**APZ42_016952 – Methylosome subunit pICln in Daphnia magna**

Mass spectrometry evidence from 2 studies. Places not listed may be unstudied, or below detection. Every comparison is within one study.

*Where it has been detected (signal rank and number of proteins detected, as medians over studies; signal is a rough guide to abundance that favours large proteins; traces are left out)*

* whole body; rank 1200 of 4400 (1 study)
* gut; rank 1500 of 5000 (1 study)
* whole organism; rank 1500 of 2300 (1 study)